== Proteins co-purifying with FLAG-tagged Shutdown in Drosophila melanogaster ovarian somatic cells ==

Shutdown (Shu) is an FKBP-family co-chaperone that works with Hsp90 to load piRNAs into Piwi, the Argonaute protein that silences transposons in the Drosophila ovary. Ovarian somatic cells (OSCs) are a cultured line of follicle-like cells that run the somatic piRNA pathway, in which Piwi loading happens at cytoplasmic Yb bodies. Shu-FLAG was immunoprecipitated from OSC lysates with anti-FLAG beads and compared with pull-downs of a luciferase-FLAG control, so proteins higher with Shu are candidate partners.

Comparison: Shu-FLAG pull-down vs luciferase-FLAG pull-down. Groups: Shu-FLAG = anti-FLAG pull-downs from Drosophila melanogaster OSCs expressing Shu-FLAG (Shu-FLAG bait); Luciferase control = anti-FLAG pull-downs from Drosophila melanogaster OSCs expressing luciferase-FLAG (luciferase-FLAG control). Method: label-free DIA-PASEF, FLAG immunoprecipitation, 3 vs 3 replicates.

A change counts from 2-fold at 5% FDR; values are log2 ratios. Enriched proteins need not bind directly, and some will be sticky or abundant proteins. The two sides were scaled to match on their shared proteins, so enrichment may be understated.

Of 414 proteins compared, 91 were enriched.

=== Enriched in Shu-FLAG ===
gene name,description,log2 ratio,consistent replicates,q
Vap33,"VAMP-associated protein 33kDa, isoform A",+5.7,3/3,3e-07
shu,Inactive peptidyl-prolyl cis-trans isomerase shutdown,+5.6,3/3,1e-06
armi,Probable RNA helicase armi,+5.6,3/3,3e-07
vret,Protein vreteno,+4.5,3/3,0.0005
piwi,Protein piwi,+4.5,3/3,8e-06
fs(1)Yb,RNA helicase,+4.0,3/3,1e-05
gammaTub23C,Tubulin gamma-1 chain,+2.9,3/3,0.0001
Pp2A-29B,Serine/threonine-protein phosphatase PP2A 65 kDa regulatory subunit,+2.7,3/3,0.007
Dmel\CG13887,Endoplasmic reticulum transmembrane protein,+2.3,3/3,0.008
CG7194,Cyclic GMP-AMP synthase-like protein,+2.1,3/3,0.004
Imp,"IGF-II mRNA-binding protein, isoform L",+2.0,3/3,0.0003
Lam,Lamin Dm0,+2.0,3/3,0.0007
Grip84,Gamma-tubulin complex component,+2.0,3/3,0.006
Gdh,"Glutamate dehydrogenase, mitochondrial",+1.9,3/3,0.001
Rab11,Rab11,+1.6,3/3,0.005
Khc-73,"Kinesin heavy chain 73, isoform E",+1.6,3/3,0.002
His2B,Histone H2B,+1.6,3/3,0.0006
His4,Histone H4,+1.6,3/3,0.001
bor,ATPase family AAA domain-containing protein 3A homolog,+1.5,3/3,0.001
sqd,RNA-binding protein squid,+1.5,3/3,0.005
14-3-3epsilon,14-3-3 protein epsilon,+1.5,3/3,0.001
Hsc70-4,Heat shock 70 kDa protein cognate 4,+1.4,3/3,0.0005
Grip71,Grip71,+1.4,3/3,0.004
CG7872,DnaJ homolog subfamily C member 25 homolog,+1.3,3/3,0.008
Grip91,Gamma-tubulin complex component 3,+1.3,3/3,0.005
Idh3a,"Probable isocitrate dehydrogenase [NAD] subunit alpha, mitochondrial",+1.3,3/3,0.02
pAbp,Polyadenylate-binding protein,+1.3,3/3,0.001
Hsc70-1,Heat shock 70 kDa protein cognate 1,+1.2,2/2,0.005
LBR,Lamin-B receptor,+1.2,3/3,0.01
RpL6,Large ribosomal subunit protein eL6,+1.2,3/3,0.009
RpL7A,Large ribosomal subunit protein eL8,+1.2,3/3,0.006
ATPsynbeta,"ATP synthase subunit beta, mitochondrial",+1.1,3/3,0.008
Desat1,"Desaturase 1, isoform A",+1.1,3/3,0.008
RpL15,Large ribosomal subunit protein eL15,+1.1,3/3,0.01
RpS2,Small ribosomal subunit protein uS5,+1.1,3/3,0.004
Dmel\CG2076,RH72958p,+1.1,3/3,0.04

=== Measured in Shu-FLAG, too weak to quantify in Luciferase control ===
gene,protein,replicates detected
dind,Diamond,3/3
SoYb,Putative ATP-dependent RNA helicase SoYb,3/3
Eps-15,"Epidermal growth factor receptor pathway substrate clone 15, isoform B",3/3
Dlst,"Dihydrolipoyllysine-residue succinyltransferase component of 2-oxoglutarate dehydrogenase complex, mitochondrial",3/3
l(1)G0004,RNA-binding protein pno1,3/3
Dmel\CG13151,PiggyBac transposable element-derived protein domain-containing protein,3/3
AP-2alpha,AP-2 complex subunit alpha,3/3
BcDNA:SD21514,Regulatory protein zeste,3/3
mtSSB,"Single-stranded DNA-binding protein, mitochondrial",3/3
TFAM,"Mitochondrial transcription factor A, isoform B",3/3
Dap160,"Dynamin associated protein 160, isoform D",3/3
Dmel\CG2129,LD35215p,3/3
AP-1-2beta,AP complex subunit beta,3/3
spn-E,Probable ATP-dependent RNA helicase spindle-E,3/3
jigr1,"Jing interacting gene regulatory 1, isoform A",3/3
bocks,LEM domain-containing protein Bocksbeutel,3/3
smg,Protein Smaug,3/3
Ankrd11,"Uncharacterized protein, isoform B",3/3
His3.3A/His3.3B/His3,Histone H3.3A,3/3
spri,Protein sprint,3/3
mt:CoII,Cytochrome c oxidase subunit 2,3/3
Dmel\CG7239,RE17389p,3/3
CG17338,LD28489p,3/3
mTTF,"Transcription termination factor, mitochondrial",3/3
Dmel\CG3548,Regulatory protein zeste,3/3
mTerf5,"Transcription termination factor 5, mitochondrial",3/3
Bre1,E3 ubiquitin-protein ligase Bre1,3/3
CT7856,RE68558p,3/3
Fundc1,RE45833p,3/3
Dmel\CG1637,Purple acid phosphatase,3/3
Dmel\CG10669,RE19438p,3/3
Rab6,Ras-related protein Rab6,3/3
Rrp40,Exosome complex component RRP40,3/3
CG9231,UPF0389 protein CG9231,3/3
Dmel\CG7692,"Uncharacterized protein, isoform B",3/3
papi,Tudor and KH domain-containing protein homolog,3/3
Rfc37,Replication factor C subunit 2,3/3
Drp1,dynamin GTPase,3/3
RfC3,Activator 1 subunit 5,3/3
tws,Protein phosphatase PP2A 55 kDa regulatory subunit,3/3
D1,Chromosomal protein D1,3/3
Sec22,"Secretory 22, isoform B",3/3
RPA1,Replication protein A 70 kDa DNA-binding subunit,3/3
Sxl,Protein sex-lethal,3/3
Spp,SD07518p,3/3
wls,Protein wntless,3/3
Sac1,Phosphatidylinositol-3-phosphatase SAC1,3/3
dSpb1,Putative rRNA methyltransferase,3/3
Veneno,Veneno,3/3
pdm3,"Pou domain motif 3, isoform F",3/3
Gnf1,Replication factor C subunit 1,3/3
ND-39,"NADH dehydrogenase [ubiquinone] 1 alpha subcomplex subunit 9, mitochondrial",3/3
rump,FI21236p1,3/3
Trp1,Translocation protein SEC62,3/3
Sdb,SAXO downstream of blistered,3/3

Alongside the bait, the most enriched proteins include Piwi and the Yb-body factors Armitage, Vreteno, Yb and SoYb, fitting Shu's role in assembling Piwi–piRNA complexes; the chaperone Hsc70-4 is also modestly enriched. Several gamma-tubulin ring complex subunits (gamma-tubulin 23C, Grip71, Grip84, Grip91) are enriched as well. A pull-down cannot tell direct from indirect binding, and enrichment of histones and mitochondrial proteins may reflect nonspecific carry-over.